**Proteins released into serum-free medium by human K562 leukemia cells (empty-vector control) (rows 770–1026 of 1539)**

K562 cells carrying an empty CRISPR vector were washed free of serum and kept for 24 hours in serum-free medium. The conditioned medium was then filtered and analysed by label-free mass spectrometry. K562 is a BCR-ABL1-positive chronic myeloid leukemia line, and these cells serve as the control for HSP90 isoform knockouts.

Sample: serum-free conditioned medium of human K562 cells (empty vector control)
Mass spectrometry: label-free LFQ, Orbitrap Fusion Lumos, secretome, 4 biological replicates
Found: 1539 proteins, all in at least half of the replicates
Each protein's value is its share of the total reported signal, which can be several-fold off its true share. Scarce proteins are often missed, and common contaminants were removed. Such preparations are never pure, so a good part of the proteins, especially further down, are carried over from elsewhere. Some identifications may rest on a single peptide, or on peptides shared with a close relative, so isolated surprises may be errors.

NONO Non-POU domain-containing octamer-binding protein  120 ppm
CIAPIN1 Anamorsin  120 ppm
SSRP1 FACT complex subunit SSRP1  120 ppm
MCM3 DNA replication licensing factor MCM3  120 ppm
FKBP5 Peptidyl-prolyl cis-trans isomerase FKBP5  120 ppm
CAT Catalase  120 ppm
COPS5 COP9 signalosome complex subunit 5  120 ppm
ASS1 Argininosuccinate synthase  120 ppm
TRIM28 Transcription intermediary factor 1-beta  120 ppm
DCTD Deoxycytidylate deaminase  120 ppm
PTPRJ Receptor-type tyrosine-protein phosphatase eta  120 ppm
PACSIN2 Protein kinase C and casein kinase substrate in neurons protein 2  120 ppm
ADA Adenosine deaminase  120 ppm
GPS1 COP9 signalosome complex subunit 1  120 ppm
COPB1 Coatomer subunit beta  120 ppm
ASF1A/ASF1B Histone chaperone ASF1A  120 ppm
PSIP1 PC4 and SFRS1-interacting protein  120 ppm
CBX1 Chromobox protein homolog 1  120 ppm
LRRC47 Leucine-rich repeat-containing protein 47  110 ppm
CS Citrate synthase, mitochondrial  110 ppm
MPP1 55 kDa erythrocyte membrane protein  110 ppm
TGFBR3 Transforming growth factor beta receptor type 3  110 ppm
PLBD2 Putative phospholipase B-like 2  110 ppm
PNPO Pyridoxine-5'-phosphate oxidase  110 ppm
DDX42 ATP-dependent RNA helicase DDX42  110 ppm
AP1G1 AP-1 complex subunit gamma-1  110 ppm
NUMA1 Nuclear mitotic apparatus protein 1  110 ppm
MTDH Protein LYRIC  110 ppm
COPS8 COP9 signalosome complex subunit 8  110 ppm
EFTUD2 116 kDa U5 small nuclear ribonucleoprotein component  110 ppm
AKR1C3/AKR1C4/AKR1C8 Aldo-keto reductase family 1 member C3  110 ppm
F11R Junctional adhesion molecule A  110 ppm
DIABLO Diablo IAP-binding mitochondrial protein  110 ppm
ADAM9 Disintegrin and metalloproteinase domain-containing protein 9  110 ppm
CTTN Src substrate cortactin  110 ppm
PTPRC Receptor-type tyrosine-protein phosphatase C  110 ppm
MIX23 Protein MIX23  110 ppm
MGAT5 Alpha-1,6-mannosylglycoprotein 6-beta-N-acetylglucosaminyltransferase A  110 ppm
SF3A2 Splicing factor 3A subunit 2  110 ppm
SNRPE Small nuclear ribonucleoprotein E  110 ppm
PSMD12 26S proteasome non-ATPase regulatory subunit 12  110 ppm
DTD1 D-aminoacyl-tRNA deacylase 1  110 ppm
ZRANB2 Zinc finger Ran-binding domain-containing protein 2  110 ppm
COPZ1 Coatomer subunit zeta-1  110 ppm
KTN1 Kinectin  110 ppm
DNAJC9 DnaJ homolog subfamily C member 9  110 ppm
GMPR GMP reductase 1  110 ppm
H2BC21/H2BC3/H2BC17/… Histone H2B type 2-E  110 ppm
LTBP3 Latent-transforming growth factor beta-binding protein 3  110 ppm
PURA Transcriptional activator protein Pur-alpha  110 ppm
CNPY2 Protein canopy homolog 2  100 ppm
DDX46 Probable ATP-dependent RNA helicase DDX46  100 ppm
PPME1 Protein phosphatase methylesterase 1  100 ppm
PFDN2 Prefoldin subunit 2  100 ppm
CD55 Complement decay-accelerating factor  100 ppm
BAG2 BAG family molecular chaperone regulator 2  100 ppm
ARPC5 Actin-related protein 2/3 complex subunit 5  100 ppm
GFUS GDP-L-fucose synthase  100 ppm
COPB2 Coatomer subunit beta'  100 ppm
EIF3C/EIF3CL Eukaryotic translation initiation factor 3 subunit C  100 ppm
SEC23B Protein transport protein Sec23B  100 ppm
PLIN3 Perilipin-3  100 ppm
RPL6 Large ribosomal subunit protein eL6  100 ppm
DYNLL2/DYNLL1 Dynein light chain 2, cytoplasmic  100 ppm
IDI1 Isopentenyl-diphosphate Delta-isomerase 1  100 ppm
UGGT1/UGGT2 UDP-glucose:glycoprotein glucosyltransferase 1  100 ppm
DDX1 ATP-dependent RNA helicase DDX1  100 ppm
GALNT6/GALNT3 Polypeptide N-acetylgalactosaminyltransferase 6  100 ppm
COPS2 COP9 signalosome complex subunit 2  100 ppm
RPS25 Small ribosomal subunit protein eS25  100 ppm
CHCHD4 Mitochondrial intermembrane space import and assembly protein 40  100 ppm
NAA15/NAA16 N-alpha-acetyltransferase 15, NatA auxiliary subunit  100 ppm
UFC1 Ubiquitin-fold modifier-conjugating enzyme 1  100 ppm
RPL17 Large ribosomal subunit protein uL22  100 ppm
SEPTIN6 Septin-6  100 ppm
PPID Peptidyl-prolyl cis-trans isomerase D  100 ppm
PSMD9 26S proteasome non-ATPase regulatory subunit 9  100 ppm
PRP4K Serine/threonine-protein kinase PRP4 homolog  100 ppm
IMPDH2 Inosine-5'-monophosphate dehydrogenase 2  100 ppm
ATP5F1A ATP synthase F(1) complex subunit alpha, mitochondrial  99 ppm
EXTL2 Exostosin-like 2  99 ppm
MAD2L1 Mitotic spindle assembly checkpoint protein MAD2A  99 ppm
PPAT Amidophosphoribosyltransferase  99 ppm
PSMC6 26S proteasome regulatory subunit 10B  98 ppm
HK1/HKDC1 Hexokinase-1  98 ppm
WDR77 Methylosome protein WDR77  98 ppm
ACTR1A/ACTR1B Alpha-centractin  97 ppm
PAFAH1B3 Platelet-activating factor acetylhydrolase IB subunit alpha1  97 ppm
PPP1R7 Protein phosphatase 1 regulatory subunit 7  96 ppm
MANEA Glycoprotein endo-alpha-1,2-mannosidase  96 ppm
EIF4A3 Eukaryotic initiation factor 4A-III  96 ppm
AP2B1 AP-2 complex subunit beta  96 ppm
PPP2CA/PPP2CB Serine/threonine-protein phosphatase 2A catalytic subunit alpha isoform  96 ppm
RALA/RALB Ras-related protein Ral-A  96 ppm
PLA2G15 Lysosomal phospholipase A and acyltransferase  95 ppm
GLUD2 Glutamate dehydrogenase 2, mitochondrial  95 ppm
CORO1B Coronin-1B  95 ppm
HDAC2 Histone deacetylase 2  95 ppm
RPS18 Small ribosomal subunit protein uS13  95 ppm
SRP14 Signal recognition particle 14 kDa protein  95 ppm
COL23A1 Collagen alpha-1(XXIII) chain  94 ppm
RPS11 Small ribosomal subunit protein uS17  94 ppm
PLRG1 Pleiotropic regulator 1  94 ppm
DCPS m7GpppX diphosphatase  94 ppm
SGTA Small glutamine-rich tetratricopeptide repeat-containing protein alpha  93 ppm
UCHL3 Ubiquitin carboxyl-terminal hydrolase isozyme L3  93 ppm
BMP1 Bone morphogenetic protein 1  92 ppm
MAP1B Microtubule-associated protein 1B  92 ppm
SEPTIN9 Septin-9  92 ppm
FHL3 Four and a half LIM domains protein 3  92 ppm
AP1M1 AP-1 complex subunit mu-1  92 ppm
MTREX Exosome RNA helicase MTR4  92 ppm
SART3 Spliceosome associated factor 3, U4/U6 recycling protein  91 ppm
LASP1 LIM and SH3 domain protein 1  91 ppm
UCHL5 Ubiquitin carboxyl-terminal hydrolase isozyme L5  91 ppm
SF3B4 Splicing factor 3B subunit 4  91 ppm
B4GAT1 Beta-1,4-glucuronyltransferase 1  90 ppm
CAPG Macrophage-capping protein  90 ppm
ANP32E Acidic leucine-rich nuclear phosphoprotein 32 family member E  90 ppm
GABARAPL2/GABARAPL1/GABARAP Gamma-aminobutyric acid receptor-associated protein-like 2  90 ppm
GMFB Glia maturation factor beta  90 ppm
FEN1 Flap endonuclease 1  90 ppm
NECTIN2 Nectin-2  89 ppm
GLUL Glutamine synthetase  89 ppm
COPE Coatomer subunit epsilon  88 ppm
PFDN4 Prefoldin subunit 4  88 ppm
UQCRH Cytochrome b-c1 complex subunit 6, mitochondrial  87 ppm
DHX9 ATP-dependent RNA helicase A  87 ppm
ELOB Elongin-B  87 ppm
C3 Complement C3  87 ppm
PCBD1 Pterin-4-alpha-carbinolamine dehydratase  87 ppm
EXOSC7 Exosome complex component RRP42  87 ppm
DEK Protein DEK  86 ppm
CRIM1 Cysteine-rich motor neuron 1 protein  86 ppm
RPS7 Small ribosomal subunit protein eS7  86 ppm
PSMD8 26S proteasome non-ATPase regulatory subunit 8  86 ppm
CHCHD2/CHCHD2P9 Coiled-coil-helix-coiled-coil-helix domain-containing protein 2  86 ppm
PYGL/PYGM Glycogen phosphorylase, liver form  86 ppm
NAGA Alpha-N-acetylgalactosaminidase  86 ppm
RCN1 Reticulocalbin-1  85 ppm
WDR5 WD repeat-containing protein 5  85 ppm
EMILIN2 EMILIN-2  85 ppm
IMMT MICOS complex subunit MIC60  85 ppm
CA2 Carbonic anhydrase 2  85 ppm
PLAU Urokinase-type plasminogen activator  84 ppm
ENOPH1 Enolase-phosphatase E1  84 ppm
VBP1 Prefoldin subunit 3  84 ppm
BZW2 eIF5-mimic protein 1  84 ppm
CSTF2/CSTF2T Cleavage stimulation factor subunit 2  84 ppm
CLTB Clathrin light chain B  84 ppm
CCAR2 Cell cycle and apoptosis regulator protein 2  84 ppm
DDI2 Protein DDI1 homolog 2  84 ppm
EIF2A Eukaryotic translation initiation factor 2A  84 ppm
ADPRS ADP-ribosylhydrolase ARH3  83 ppm
NOMO2/NOMO3/NOMO1 BOS complex subunit NOMO2  83 ppm
POLR2H DNA-directed RNA polymerases I, II, and III subunit RPABC3  83 ppm
KYAT3 Kynurenine--oxoglutarate transaminase 3  83 ppm
CSTF3 Cleavage stimulation factor subunit 3  82 ppm
FTL Ferritin light chain  82 ppm
CAPNS1/CAPNS2 Calpain small subunit 1  82 ppm
LACTB2 Endoribonuclease LACTB2  82 ppm
SMC3 Structural maintenance of chromosomes protein 3  81 ppm
TWF2 Twinfilin-2  81 ppm
AP2A1 AP-2 complex subunit alpha-1  81 ppm
NUDT3/NUDT11/NUDT10 Diphosphoinositol polyphosphate phosphohydrolase 1  81 ppm
RPS26/RPS26P11 Small ribosomal subunit protein eS26  81 ppm
AP3B1 AP-3 complex subunit beta-1  80 ppm
AASDHPPT L-aminoadipate-semialdehyde dehydrogenase-phosphopantetheinyl transferase  80 ppm
MRTO4 mRNA turnover protein 4 homolog  80 ppm
EIF5 Eukaryotic translation initiation factor 5  80 ppm
HNRNPDL Heterogeneous nuclear ribonucleoprotein D-like  80 ppm
UBLCP1 Ubiquitin-like domain-containing CTD phosphatase 1  80 ppm
ADAM15 Disintegrin and metalloproteinase domain-containing protein 15  80 ppm
PAK2/PAK3 Serine/threonine-protein kinase PAK 2  80 ppm
ATP6V1E1 V-type proton ATPase subunit E 1  80 ppm
LHPP Phospholysine phosphohistidine inorganic pyrophosphate phosphatase  80 ppm
EIF3K Eukaryotic translation initiation factor 3 subunit K  79 ppm
GCLC Glutamate--cysteine ligase catalytic subunit  79 ppm
PBDC1 Protein PBDC1  79 ppm
BTF3L4 Transcription factor BTF3 homolog 4  79 ppm
S100A9 Protein S100-A9  79 ppm
FAF1 FAS-associated factor 1  79 ppm
CCDC86 Coiled-coil domain-containing protein 86  78 ppm
HTRA2/HTRA3 Serine protease HTRA2, mitochondrial  78 ppm
NRDC Nardilysin  78 ppm
ITGBL1 Integrin beta-like protein 1  78 ppm
BCAT2 Branched-chain-amino-acid aminotransferase, mitochondrial  77 ppm
RPL3/RPL3L Large ribosomal subunit protein uL3  77 ppm
ICAM5 Intercellular adhesion molecule 5  77 ppm
ALDH9A1 4-trimethylaminobutyraldehyde dehydrogenase  77 ppm
CPED1 Cadherin-like and PC-esterase domain-containing protein 1  77 ppm
JUP Junction plakoglobin  77 ppm
TUFM Elongation factor Tu, mitochondrial  77 ppm
RNASE6 Ribonuclease K6  76 ppm
HAGH Hydroxyacylglutathione hydrolase, mitochondrial  76 ppm
HNRNPM Heterogeneous nuclear ribonucleoprotein M  76 ppm
SMARCC2 SWI/SNF complex subunit SMARCC2  76 ppm
LYPLA1 Acyl-protein thioesterase 1  76 ppm
RPS23 Small ribosomal subunit protein uS12  76 ppm
FAM20B Glycosaminoglycan xylosylkinase  76 ppm
LRRC59 Leucine-rich repeat-containing protein 59  75 ppm
RAVER1 Ribonucleoprotein PTB-binding 1  75 ppm
ATP6V1G1/ATP6V1G2 V-type proton ATPase subunit G 1  75 ppm
USP39 Ubiquitin carboxyl-terminal hydrolase 39  75 ppm
PPP2R2A/PPP2R2B/PPP2R2D Serine/threonine-protein phosphatase 2A 55 kDa regulatory subunit B alpha isoform  75 ppm
KHSRP Far upstream element-binding protein 2  75 ppm
ACO2 Aconitate hydratase, mitochondrial  75 ppm
TGM2 Protein-glutamine gamma-glutamyltransferase 2  75 ppm
PYM1 Partner of Y14 and mago  74 ppm
NCR3LG1 Natural cytotoxicity triggering receptor 3 ligand 1  74 ppm
FUBP1 Far upstream element-binding protein 1  74 ppm
RPL11 Large ribosomal subunit protein uL5  74 ppm
VEGFA Vascular permeability factor  74 ppm
EIF3F Eukaryotic translation initiation factor 3 subunit F  74 ppm
CD2AP CD2-associated protein  74 ppm
LYPLAL1 Lysophospholipase-like protein 1  74 ppm
RPS6 Small ribosomal subunit protein eS6  73 ppm
SCAF4 SR-related and CTD-associated factor 4  73 ppm
COPG1 Coatomer subunit gamma-1  73 ppm
FIP1L1 Pre-mRNA 3'-end-processing factor FIP1  73 ppm
PDXP Chronophin  73 ppm
LAMTOR3 Ragulator complex protein LAMTOR3  72 ppm
EIF3E Eukaryotic translation initiation factor 3 subunit E  72 ppm
GALNT10 Polypeptide N-acetylgalactosaminyltransferase 10  72 ppm
SDF2L1 Stromal cell-derived factor 2-like protein 1  72 ppm
GNS N-acetylglucosamine-6-sulfatase  72 ppm
PPP5C Serine/threonine-protein phosphatase 5  72 ppm
UAP1/UAP1L1 UDP-N-acetylhexosamine pyrophosphorylase  71 ppm
JPT2 Jupiter microtubule associated homolog 2  71 ppm
FCGR2A/FCGR2C Low affinity immunoglobulin gamma Fc region receptor II-a  71 ppm
RALY RNA-binding protein Raly  71 ppm
OSBP Oxysterol-binding protein 1  71 ppm
SRRM2 Serine/arginine repetitive matrix protein 2  71 ppm
RANGAP1 Ran GTPase-activating protein 1  71 ppm
SEC13 Protein SEC13 homolog  71 ppm
USP7 Ubiquitin carboxyl-terminal hydrolase 7  70 ppm
PPP1CC Serine/threonine-protein phosphatase PP1-gamma catalytic subunit  70 ppm
TES Testin  70 ppm
GNPTG N-acetylglucosamine-1-phosphotransferase subunit gamma  69 ppm
NAGLU Alpha-N-acetylglucosaminidase  69 ppm
AEBP1/CPXM2 Adipocyte enhancer-binding protein 1  69 ppm
TRAPPC3 Trafficking protein particle complex subunit 3  69 ppm
IGF2R Cation-independent mannose-6-phosphate receptor  69 ppm
AIMP2 Aminoacyl tRNA synthase complex-interacting multifunctional protein 2  69 ppm
PCOLCE Procollagen C-endopeptidase enhancer 1  68 ppm
MDC1 Mediator of DNA damage checkpoint protein 1  68 ppm
MESD LRP chaperone MESD  68 ppm
ECHS1 Enoyl-CoA hydratase, mitochondrial  68 ppm
CAPRIN1 Caprin-1  68 ppm
RPS2 Small ribosomal subunit protein uS5  68 ppm
TOP2B DNA topoisomerase 2-beta  67 ppm
ACOT7 Cytosolic acyl coenzyme A thioester hydrolase  67 ppm
SLC1A5 Neutral amino acid transporter B(0)  67 ppm
XPOT Exportin-T  67 ppm
EXOSC2 Exosome complex component RRP4  67 ppm
PTPN11 Tyrosine-protein phosphatase non-receptor type 11  66 ppm
SDCBP Syntenin-1  66 ppm